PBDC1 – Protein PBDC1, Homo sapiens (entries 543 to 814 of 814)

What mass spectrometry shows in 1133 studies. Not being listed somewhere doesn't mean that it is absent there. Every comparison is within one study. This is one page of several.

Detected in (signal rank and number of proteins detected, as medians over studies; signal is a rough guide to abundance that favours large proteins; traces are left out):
- Caki-2 cells [#1900 of 3300 (1 study)]
- OE33 cells [#2200 of 4600 (2 studies, 1700 to 2700)]
- MRC-5 cells (Homo sapiens with Simian adenovirus Y25 with Severe acute respiratory syndrome coronavirus 2) [#2500 of 5900 (1 study)]
- thyroid gland [#2100 of 4100 (2 studies)]
- KMS-34 cells [#2200 of 4700 (1 study)]
- nasal epithelium ALI culture (Homo sapiens with Severe acute respiratory syndrome coronavirus 2) [#2200 of 4300 (1 study)]
- UMRC-2 cells [#1600 of 2400 (1 study)]
- PLB-985 cells [#2500 of 5900 (1 study)]
- Purkinje cells [#1900 of 3400 (1 study)]
- liver [#2300 of 4900 (13 studies, middle half 2200 to 2500)]
- low-density neutrophils [#1900 of 3200 (1 study)]
- brown adipocytes [#1800 of 3100 (1 study)]
- pancreatic stroma [#2400 of 5300 (1 study)]
- primary hepatocytes [#2500 of 5400 (2 studies, 1800 to 3100)]
- hepatocyte spheroids [#1900 of 3200 (3 studies, 1800 to 2200)]
- olfactory mucosa [#1900 of 3300 (1 study)]
- HLE-B3 cells [#2300 of 4600 (1 study)]
- macrophages [#2000 of 3600 (2 studies, 1700 to 2400)]
- WaGa cells (Homo sapiens with Merkel cell polyomavirus) [#2200 of 4200 (1 study)]
- pluripotent stem cell-derived neurons [#2200 of 4100 (1 study)]
- Patu-T cells [#1800 of 2800 (1 study)]
- trophectoderm stem cells [#1900 of 3000 (1 study)]
- prostate cancer cells [#3100 of 8400 (2 studies, 2100 to 4200)]
- UPMM2 cells [#1900 of 3000 (1 study)]
- monocytes [#1900 of 3000 (3 studies, 1600 to 2000)]
- pancreatic ductal adenocarcinoma xenograft (Homo sapiens with Mus musculus) [#1800 of 2800 (1 study)]
- DKFZ-BT66 cells [#2600 of 5700 (1 study)]
- dentate gyrus [#2400 of 4900 (1 study)]
- SK-HEP-1 cells [#2100 of 3600 (1 study)]
- SKM-1 cells [#2700 of 6000 (1 study)]
- NBL-S cells [#2200 of 3900 (1 study)]
- blood neutrophils [#2200 of 4100 (5 studies, 1500 to 3000)]
- oral squamous cell carcinoma [#2400 of 4600 (1 study)]
- Burkitt lymphoma tumor [#2400 of 4900 (1 study)]
- hepatocyte-like cells [#2000 of 3300 (1 study)]
- A549-ACE2 cells (Homo sapiens with Severe acute respiratory syndrome-related coronavirus) [#2700 of 5700 (1 study)]
- skull [#2300 of 4200 (2 studies, 1900 to 2700)]
- OCI-AML3 cells [#2500 of 5200 (2 studies, 2000 to 3100)]
- Huh7 cells [#3000 of 7400 (4 studies, 1800 to 7200)]
- Ewing sarcoma cells [#3000 of 7300 (1 study)]
- RC-K8 cells [#3100 of 7800 (1 study)]
- Tig120 fibroblasts [#2100 of 3500 (1 study)]
- diffuse intrinsic pontine glioma cells [#1800 of 2600 (1 study)]
- induced hepatocytes [#2700 of 5900 (1 study)]
- BT-20 cells [#2800 of 6000 (2 studies, 1500 to 4000)]
- 451Lu cells [#2200 of 4000 (1 study)]
- UPMD2 cells [#2000 of 3200 (1 study)]
- myocardium [#2800 of 6000 (1 study)]
- transplanted colon organoids [#2500 of 4700 (1 study)]
- valve interstitial cells [#3100 of 7600 (1 study)]
- stem cell-derived cardiomyocyte aggregates [#2300 of 4000 (1 study)]
- white matter [#2600 of 5200 (2 studies, 1700 to 3500)]
- meninges [#2000 of 3100 (1 study)]
- blastocyst [#2700 of 5800 (1 study)]
- SCaBER cells [#2700 of 5400 (1 study)]
- CD34+ bone marrow cells [#2300 of 4100 (1 study)]
- myoblasts [#2100 of 3400 (1 study)]
- occipital cortex [#2300 of 3800 (1 study)]
- kidney tubulointerstitium [#3000 of 6800 (1 study)]
- hepatic stellate cells [#2900 of 6400 (1 study)]
- colon submucosa/wall [#2000 of 3000 (1 study)]
- left ventricle [#2600 of 5000 (5 studies, 2200 to 3700)]
- glioblastoma tumor [#2100 of 3100 (1 study)]
- Hs 578T cells [#2800 of 5600 (2 studies, 2100 to 3500)]
- soleus muscle [#2200 of 3600 (1 study)]
- parietal cortex [#2300 of 3700 (1 study)]
- A431/CCKBR cells [#2200 of 3500 (1 study)]
- HepAD38 cells [#2500 of 4400 (1 study)]
- SK-N-BE(2) cells (Homo sapiens with Human alphaherpesvirus 3) [#2800 of 5600 (1 study)]
- hepatocytes [#2400 of 4100 (5 studies, 1900 to 3500)]
- occipital artery [#2400 of 4200 (1 study)]
- OCI-Ly1 cells [#3300 of 7900 (1 study)]
- frontal lobe [#2000 of 3000 (1 study)]
- T-REx-293 cells [#3200 of 7100 (2 studies, 2900 to 3400)]
- RS4;11 cells [#2900 of 5800 (1 study)]
- QH cells [#2200 of 3500 (1 study)]
- kidney [#2500 of 4500 (3 studies, 1200 to 3000)]
- SK-N-SH cells (Homo sapiens with West Nile virus) [#2200 of 3200 (1 study)]
- paraganglioma [#2200 of 3500 (1 study)]
- PEO1 cells [#3000 of 6300 (1 study)]
- OMM2.3 cells [#2200 of 3300 (1 study)]
- trophectoderm-like cells [#3600 of 8600 (1 study)]
- OV231 cells [#3200 of 7200 (1 study)]
- carotid atherosclerotic plaque [#2600 of 4400 (1 study)]
- SK-N-SH cells (Homo sapiens with Japanese encephalitis virus) [#2200 of 3200 (1 study)]
- cerebral cortex [#2900 of 5600 (3 studies, 2000 to 3100)]
- bone marrow stromal stem cells [#2300 of 3700 (1 study)]
- right atrium [#2800 of 5200 (2 studies, 2400 to 3200)]
- peripheral blood leukemia cells [#2900 of 5600 (3 studies, 2800 to 3200)]
- bile duct [#2700 of 4600 (1 study)]
- prefrontal cortex [#3600 of 8500 (1 study)]
- brainstem [#2500 of 4000 (1 study)]
- CD8+ CAR-T cells [#3200 of 6400 (1 study)]
- pelvis [#2900 of 5400 (1 study)]
- ECRF24 cells [#2300 of 3300 (1 study)]
- ovarian carcinoma [#2600 of 4400 (1 study)]
- C3A cells [#2400 of 3400 (1 study)]
- tumor [#3200 of 6200 (1 study)]
- high-grade glioma [#2800 of 4600 (1 study)]
- heart left ventricle [#3400 of 6800 (2 studies, 3200 to 3600)]
- blood platelets [#2700 of 4100 (1 study)]
- urinary bladder [#2800 of 4600 (1 study)]
- TIG-3 cells [#3400 of 6700 (1 study)]
- lung microvascular endothelial cells [#2800 of 4600 (1 study)]
- SU.86.86 cells [#3700 of 7900 (1 study)]
- left atrium [#3100 of 5300 (1 study)]
- SEM cells [#3800 of 8100 (1 study)]
- peripheral blood AML blasts [#3200 of 5500 (1 study)]
- bone marrow plasma cells [#2800 of 4400 (2 studies, 1900 to 3700)]
- interventricular septum [#3200 of 5400 (1 study)]
- patient-derived tumoroids [#3500 of 6600 (1 study)]
- testis [#3300 of 5700 (1 study)]
- pelvis bone marrow [#3300 of 5500 (1 study)]
- kidney tubules [#3100 of 5000 (1 study)]
- kidney cortex [#3500 of 6200 (1 study)]
- astrocytes (Homo sapiens with Severe acute respiratory syndrome coronavirus 2) [#3400 of 5600 (1 study)]
- frontal cortex [#3400 of 5300 (2 studies, 2300 to 4500)]
- astrocytes (Homo sapiens with Human immunodeficiency virus 1 with Severe acute respiratory syndrome coronavirus 2) [#3600 of 5600 (1 study)]
- KG-1 cells [#3800 of 6000 (1 study)]
- cultured adipocytes [#3800 of 6000 (1 study)]
- temporal cortex [#3600 of 5300 (1 study)]
- MDA-MB-468 cells [#4500 of 8200 (2 studies, 2900 to 6000)]
- proximal tubular epithelial cells [#4000 of 6400 (1 study)]
- N/TERT-1 keratinocytes [#4300 of 6900 (1 study)]
- K029A cells [#4400 of 6600 (1 study)]
- D283 Med cells [#5300 of 9600 (1 study)]
- KYSE-270 cells [#5200 of 8300 (1 study)]

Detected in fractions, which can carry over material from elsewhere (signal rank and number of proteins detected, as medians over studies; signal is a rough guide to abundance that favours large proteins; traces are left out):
- MIA PaCa-2 cells, soluble fraction [#340 of 2000 (1 study)]
- MDA-MB-231 cells, cytosol [#560 of 4200 (1 study)]
- pancreatic cancer cell lines, culture medium [#620 of 4100 (1 study)]
- MDA-MB-231 cells, culture medium [#570 of 3000 (1 study)]
- colorectal cancer cell lines, culture medium [#680 of 4100 (1 study)]
- HEK293F cells, cytoplasm [#860 of 5700 (1 study)]
- BxPC-3 cells, culture medium [#620 of 2600 (1 study)]
- BEAS-2B cells, cytoplasm [#770 of 3800 (1 study)]
- HEK293F cells, cytosol [#690 of 2900 (1 study)]
- HEK293F cells, sucrose cushion pellet [#610 of 2000 (1 study)]
- seminal plasma, extracellular vesicles [#670 of 2200 (1 study)]
- lung cancer cell lines, culture medium [#910 of 4100 (1 study)]
- MIA PaCa-2 cells, culture medium [#720 of 2600 (2 studies, 700 to 740)]
- PANC-1 cells, culture medium [#770 of 2800 (1 study)]
- LS1034 cells, culture medium [#1100 of 5700 (1 study)]
- iPSC-derived motor neurons, synaptosomes [#840 of 3300 (1 study)]
- hippocampus, lysis buffer extract [#1000 of 4300 (1 study)]
- fibroblasts, cytosol [#1200 of 6100 (1 study)]
- cancer-associated fibroblasts, culture medium [#1000 of 4100 (1 study)]
- Expi293F cells, extracellular vesicles [#850 of 2900 (1 study)]
- MDA-MB-231 cells, nucleus [#1100 of 4600 (1 study)]
- SW480 cells, culture medium [#1200 of 5100 (1 study)]
- foreskin fibroblasts, cytoplasm [#1300 of 5900 (1 study)]
- fibroblasts, cytosol (Homo sapiens with Murine respirovirus) [#1300 of 5900 (1 study)]
- IMR-90 cells, soluble fraction [#1500 of 7100 (1 study)]
- BLaER1 cells, chromatin [#1400 of 4800 (1 study)]
- engineered vascular tissue, soluble extract [#1800 of 8100 (1 study)]
- naive pluripotent stem cells, chromatin [#1500 of 5600 (1 study)]

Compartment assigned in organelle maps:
- cytosol [U2OS cells, SGBS adipocytes, SGBS preadipocytes, iNeurons, HaCaT cells, iPSC-CMs, A549 cells]
- nucleus [U2OS cells, THP-1 cells]

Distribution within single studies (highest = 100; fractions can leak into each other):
- haematopoietic and lymphoid cancer cell lines 100, prostate cancer cell lines 86, skin cancer cell lines 78, bone cancer cell lines 67, down to biliary tract cancer cell lines 15
- embryonic stem cells 100, embryoid bodies 85, foreskin fibroblasts 45
- U-937 cells 100, SET-2 cells 92, MM6 cells 88, Kasumi-1 cells 86, down to KG-1 cells 20
- SH-4 cells 100, RPMI-7951 cells 68, G-361 cells 64, SK-MEL-1 cells 59, down to SK-MEL-3 cells 39
- NALM-16 cells 100, COG-LL-394h cells 98, COG-LL-355h cells 89, TMD5 cells 84, down to A3 cells 17
- TT cells 100, COR-L24 cells 99, SU.86.86 cells 56, KYSE-270 cells 20
- embryonic stem cells 100, 2102Ep cells 91, foreskin fibroblasts 42
- RPE1 cells 100, U2OS cells 81, HEK293T cells 63, HCT116 cells 51
- SNU-182 cells 100, SNU-387 cells 78, HLE cells 69, HuH-6 cells 60, down to Hep3B cells 20
- NCI-H2030 cells 100, NCI-H1975 cells 98, SK-MEL-2 cells 96, BLM cells 85, down to K562 cells 35
- AsPC-1 cells 100, MIA PaCa-2 cells 74, Panc 10.05 cells 43, PANC-1 cells 31, down to SW1990 cells 9
- HEK293 cells 100, U2OS cells 83, RKO cells 64, HepG2 cells 54, down to Jurkat cells 2
- SNU-182 cells 100, SNU-387 cells 77, HLE cells 69, PH5CH-LTm cells 62, down to Hep3B cells 20
- NIH:OVCAR-3 cells 100, A2780 cells 85, SK-OV-3 cells 77, CaOV3 cells 77, down to IGROV1 cells 47
- fractions of neural stem cells: cytosol 100, whole 97, nucleus 36
- fractions of HEK293T cells: whole 100, microsomes 53, SEC61b-positive ER membrane vesicles 37
- fractions of MDA-MB-231 cells: large extracellular vesicles 100, blebbisomes 80, motile vesicles 64, small extracellular vesicles 46

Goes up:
- PeS-9 (4 µM, 48 h) vs DMSO vehicle [human 22Rv1 prostate cancer cells]: 1.6× (n=3)
- NS1 G184R vs NS1 G184 virus (F103/M106 background) [human A549 cells]: 1.6× (n=6)
- SARS-CoV-2 infection (24 h) vs mock [human Calu-3 cells]: 1.8× (n=3)
- hESC-macrophage engraftment vs no macrophages, day 3 [engineered cardiac microtissues from human embryonic stem cell-derived cardiomyocytes and fibroblasts]: 1.6× (n=7)
- development group (neonates and infants) vs children and adults [brain microvessels isolated from post-mortem human cortex]: 2.8× (n=10)
- neurons vs neural progenitor cells [cortical neurons differentiated from human induced pluripotent stem cells vs neural progenitor cells differentiated from human induced pluripotent stem cells]: 2.3× (n=6)
- COX6B1 knockout vs wild type [human HEK293 cells]: 1.7× (n=3)
- PNPLA3-I148M vs wild-type PNPLA3 [human Hep3B hepatoma cells with endogenous PNPLA3 (HiBiT-tagged)]: 1.7× (n=8)
- PNPLA3-I148M vs wild-type PNPLA3, both treated with oleic acid for 16 h [human Hep3B hepatoma cells with endogenous PNPLA3 (HiBiT-tagged)]: 2.6× (n=8)
- basal-out suspension culture vs Matrigel culture, both in differentiation medium for 6 days [human jejunal enteroids derived from adult stem cells]: 1.6× (n=4)
- apical-out suspension culture vs Matrigel culture, both in differentiation medium for 6 days [human jejunal enteroids derived from adult stem cells]: 1.7× (n=4)
- M1 macrophages vs monocytes [monocyte-derived myeloid cells from healthy human blood donors vs monocytes from healthy human blood donors]: 3.9× (n=3)
- M2 macrophages vs monocytes [monocyte-derived myeloid cells from healthy human blood donors vs monocytes from healthy human blood donors]: 3.7× (n=3)
- LPS (100 ng/ml, 4 h) vs unstimulated [CD14+ monocytes purified from human peripheral blood and cultured 4 h in RPMI with 5% FCS]: 2.7× (n=5)
- IGF1 supplementation vs none, day 3 of differentiation [primary human myotubes differentiated in culture from skeletal muscle myoblasts in serum-free medium]: 1.6× (n=4)
- BCL2 inhibitor (72 h) vs DMSO [human high-grade serous ovarian cancer cells]: 1.6× (n=3)
- RMC-7977 (168 h) vs DMSO [human PANC-1 pancreatic cancer cells]: 1.8× (n=3)
- PC3 prostate cancer cells vs benign RWPE-1 cells, both in MEM [human PC3 prostate cancer cells vs human RWPE-1 benign prostate epithelial cells]: 1.9× (n=3)
- 12 h after enzymatic dissociation vs undissociated monolayer [human induced pluripotent stem cell-derived retinal pigment epithelium monolayers]: 1.5× (n=3)
- 48 h after enzymatic dissociation vs undissociated monolayer [human induced pluripotent stem cell-derived retinal pigment epithelium monolayers]: 1.6× (n=3)
- 10-fold excess cysteine vs complete medium (24 h) [human SKBR3 cells]: 1.6× (n=3)
- H2O2 (60 min) vs untreated [chromatin fraction of human U2OS cells]: 1.8× (n=4)
- etoposide-resistant WERI-ETOR vs parental WERI-RB1 [human WERI-RB1 retinoblastoma cells]: 1.5× (n=5)

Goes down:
- term vs second trimester gestation [extracellular vesicles isolated from human amniotic fluid]: 2.4× (n=6)
- cortical organoids (IDMA medium) vs undifferentiated iPSCs [10-week cortical organoids differentiated from human induced pluripotent stem cells vs human induced pluripotent stem cells (UCLiOO017-A-1 line)]: 1.7× (n=3)
- cortical organoids (BrainPhys medium) vs undifferentiated iPSCs [10-week cortical organoids differentiated from human induced pluripotent stem cells vs human induced pluripotent stem cells (UCLiOO017-A-1 line)]: 2.1× (n=3)
- STM METTL3 inhibitor vs DMSO [cultured human cells]: 1.4× (n=4)
- Barrett's esophagus vs normal esophagus [esophageal biopsies from humans]: 11× (n=5)
- 5 µM FRB44 vs untreated [patient-derived GNS166 glioma stem cells cultured as adherent neural stem cell cultures]: 1.7× (n=4)
- 5 µM FRB56 vs untreated [patient-derived GNS166 glioma stem cells cultured as adherent neural stem cell cultures]: 1.6× (n=4)
- NDUFA8 knockout vs wild type [human HEK293T cells]: 1.7× (n=3)
- day 20 of HC3X differentiation vs day 0 undifferentiated [human induced pluripotent stem cells undergoing hepatogenic differentiation]: 1.9× (n=4)
- MG132 (from 2 h after infection) vs no MG132, in vaccinia virus infection at 12 h [human HFFF-TERT fibroblasts]: 1.3× (n=3)
- induced hepatocytes vs iPSCs, both control [induced hepatocytes differentiated from human iPSCs in culture vs human induced pluripotent stem cells]: 2× (n=5)
- Ngn2-induced neurons (18 days) vs hiPSCs [human hiPSC-derived Ngn2-induced neurons vs human hiPSCs]: 3.6× (n=2)
- 9 days of differentiation vs undifferentiated iPSCs [human iPSC-derived NGN2-induced glial-free excitatory neurons (igNeurons) differentiated from iPSCs]: 1.7× (n=3)
- day 40 neurons vs undifferentiated iPSCs [human iPSC-derived NGN2-induced glial-free excitatory neurons (igNeurons) differentiated from iPSCs]: 2× (n=3)
- day 7 of neuronal induction vs undifferentiated iPSCs [human iPSC-derived cells carrying doxycycline-inducible NGN2, cultured feeder-free]: 1.7× (n=3)
- day 14 of neuronal induction vs undifferentiated iPSCs [human iPSC-derived cells carrying doxycycline-inducible NGN2, cultured feeder-free]: 1.6× (n=3)
- day 60 vs day 5 of maturation, cTnC D65A mutant [human iPSC-derived cardiomyocytes]: 2.5× (n=3)
- day 3 of neuronal differentiation vs undifferentiated iPSCs [human KOLF2.1J iPSCs differentiated into neurons in culture]: 1.7× (n=5)
- day 7 of neuronal differentiation vs undifferentiated iPSCs [human KOLF2.1J iPSCs differentiated into neurons in culture]: 3.2× (n=5)
- day 28 of neuronal differentiation vs undifferentiated iPSCs [human KOLF2.1J iPSCs differentiated into neurons in culture]: 1.6× (n=5)
- day 5 vs day 0 of doxycycline-induced NGN3 differentiation [human NGN3-inducible iPSC-derived neurons (NGN3m line) differentiated in culture]: 2.8× (n=3)
- day 5 vs day 3 of doxycycline-induced NGN3 differentiation [human NGN3-inducible iPSC-derived neurons (NGN3m line) differentiated in culture]: 2× (n=3)
- day 4 of differentiation vs day 0 iPSCs [human Ff-I01 iPSCs differentiated into hepatocyte-like cells in 2D culture]: 1.8× (n=2)
- day 7 of differentiation vs day 0 iPSCs [human Ff-I01 iPSCs differentiated into hepatocyte-like cells in 2D culture]: 2.8× (n=3)
- day 9 of differentiation vs day 0 iPSCs [human Ff-I01 iPSCs differentiated into hepatocyte-like cells in 2D culture]: 2.3× (n=3)
- day 11 of differentiation vs day 0 iPSCs [human Ff-I01 iPSCs differentiated into hepatocyte-like cells in 2D culture]: 2× (n=3); this study has 3 more such comparisons
- differentiation day 2 (48 h) vs proliferating myoblasts (day -1) [immortalized human KM155C25 skeletal muscle satellite cells]: 1.3× (n=3)
- differentiation day 3 (72 h) vs proliferating myoblasts (day -1) [immortalized human KM155C25 skeletal muscle satellite cells]: 1.6× (n=3)
- differentiation day 4 (96 h) vs proliferating myoblasts (day -1) [immortalized human KM155C25 skeletal muscle satellite cells]: 1.6× (n=3)
- palbociclib (7 days) vs DMSO, in serum-containing medium [human MDA-MB-231 breast cancer cells]: 1.4× (n=2)
- DNMT3L knockout vs wild type [chromatin-enriched fraction of human H9 naive pluripotent stem cells]: 1.7× (n=3)
- 500 nM brequinar (7 days) vs DMSO [human PaTu-8902 pancreatic cancer cells]: 1.4× (n=3)
- day 18 vs day 0 of neuronal induction, 3D culture [human ReNcell neural stem cells differentiated into neurons]: 1.4× (n=2)
- vemurafenib-resistant vs vemurafenib-sensitive parental cells [human RKO colon carcinoma cells]: 1.5× (n=7)
- retinoic acid in 10% FBS for 6 days vs undifferentiated [human SH-SY5Y neuroblastoma cells]: 1.9× (n=3)
- retinoic acid then retinoic acid plus TPA in 10% FBS for 6 days vs undifferentiated [human SH-SY5Y neuroblastoma cells]: 1.7× (n=3)
- type B3 thymoma vs type A thymoma [human thymus tissue]: 3× (n=5)

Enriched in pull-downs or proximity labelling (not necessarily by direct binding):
- PSMA4-miniTurbo pull-down vs miniTurbo-only control pull-down, both untreated [streptavidin pull-downs of biotinylated proteins from human HEK293 (Flp-In T-REx) cells expressing PSMA4-miniTurbo vs streptavidin pull-downs of biotinylated proteins from human HEK293 (Flp-In T-REx) cells expressing miniTurbo alone]: 2.1× (n=4)
- hydroxylamine-treated (S-palmitoylated protein enrichment) vs no hydroxylamine control [acyl-biotin exchange streptavidin pull-downs from human HEK293 cells]: quantified only in hydroxylamine (n=4)
- GFP-TRIB2 pull-down vs GFP alone [anti-GFP pull-downs from human HEK293T cells transiently expressing GFP-fusion proteins]: 2.8× (n=3)
- APEX2-HspB2 with equimolar HspB3 vs APEX2-NLS control [streptavidin pull-downs of biotinylated proteins from human HEK293T cells]: 3.8× (n=2)
- wild-type ZFP36L1-APEX2 pull-down vs GFP-APEX2 control [streptavidin pull-downs of APEX2-labelled proteins from human HEK293T cells expressing APEX2 fusion constructs]: 2.5× (n=3)
- MCP-HSF1-BEL1 pull-down vs unfused MCP pull-down [anti-FLAG pull-downs from human HEK293T cells expressing dCas9 and a CXCR4-targeting gRNA]: 2.6× (n=4)
- OP-1 probe (10 µM) vs null probe (20 µM) [biotin-azide Neutravidin pull-downs of photo-crosslinked probe-labelled proteins from human SJSA-1 cells]: quantified only in OP-1 probe (n=4)

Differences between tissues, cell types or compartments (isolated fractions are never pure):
- embryonal carcinoma cells vs foreskin fibroblasts [Homo sapiens]: 2.3× higher (n=3)
- CAF secretome vs colorectal cancer cell secretome [Homo sapiens culture medium]: 1.5× lower (n=9)
- nucleus vs cytosol, resting cells [Homo sapiens CD4+ T cells]: 5.1× lower (n=3)
- membrane/organelle fraction vs cytosol, resting cells [Homo sapiens CD4+ T cells]: 3.9× lower (n=3)
- cultured fibroblasts vs cultured keratinocytes [Homo sapiens]: 2.9× higher (n=5)
- embryonic stem cells vs foreskin fibroblasts [Homo sapiens]: 2.4× higher (n=3)
- fibroblasts vs iPSCs [Homo sapiens]: 1.3× lower (n=3)
- foreskin fibroblasts vs H9 embryonic stem cells [Homo sapiens]: 1.4× lower (n=3)
- foreskin fibroblasts vs HS980 embryonic stem cells [Homo sapiens]: 2.2× lower (n=3)
- nuclear vs cytoplasmic fraction, mock-infected [Homo sapiens foreskin fibroblasts]: 7.5× lower (n=3)
- nuclear fraction vs cytoplasmic fraction [Homo sapiens HEK293F cells]: 8× lower (n=4)
- microsomes vs cell lysate [human HEK293T cells expressing cleavable epitope-tagged REEP5]: 1.3× lower (n=3)
- microsomes vs cell lysate [human HEK293T cells expressing cleavable epitope-tagged SEC61b]: 1.9× lower (n=3)
- Huh-7 Lunet hepatoma cells vs HEK293 cells [Homo sapiens]: quantified only in HEK293 (n=4)
- hiPS cells vs HEK293 cells, both carrying inducible KRAB-dCas9 [Homo sapiens]: 3.7× higher (n=3)
- neurites vs somata, wild-type ZNF804A [Homo sapiens iPSC-derived cortical neurons]: 1.6× higher (n=5)
- KURAMOCHI vs NIHOVCAR3 cells [Homo sapiens]: 1.9× lower (n=6)
- liver sinusoidal endothelial cells vs hepatocytes [Homo sapiens]: 3.3× higher (n=3)
- monocytes vs CD8+ T cells [Homo sapiens]: 2× lower (n=4)
- nucleus vs whole cell input [human neural stem cells]: 2.2× lower (n=4)
- nucleus vs cytosol [human neural stem cells]: 2.6× lower (n=4)
- SCC-25 cells vs HSC-6 cells [Homo sapiens]: 2.7× lower (n=3)
- whole adipose tissue vs stromal vascular fraction [Homo sapiens]: 1.5× lower (n=7)

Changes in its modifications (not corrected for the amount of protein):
- K177 acetylation (Q9BVG4): MS-275 (3 µM, 24 h) vs untreated [human HAP1 cells]: 1.7× lower (n=3)
- K193 acetylation (Q9BVG4): MS-275 (3 µM, 24 h) vs untreated [human HAP1 cells]: 1.5× lower (n=3)
- K223 acetylation (Q9BVG4): MS-275 (3 µM, 24 h) vs untreated [human HAP1 cells]: 1.5× lower (n=3)
- S181 phosphorylation (Q9BVG4): carboplatin vs untreated, control siRNA [human 59M ovarian cancer cells]: 44× lower (n=4)
- S181 phosphorylation (Q9BVG4): cisplatin for 24 h vs untreated, V5-CT45 cells [human OVCAR5 ovarian cancer cells]: quantified only in CT45 cisplatin 24h (n=4)
- S181 phosphorylation (Q9BVG4): okadaic acid vs untreated [human retinal pigment epithelial cells]: 1.4× lower (n=3)
- S197 phosphorylation (Q9BVG4): PIM3 overexpression vs control [human liver cancer cells]: 3.5× lower (n=3)
- S197 phosphorylation (Q9BVG4): okadaic acid vs untreated [human retinal pigment epithelial cells]: 1.5× lower (n=3)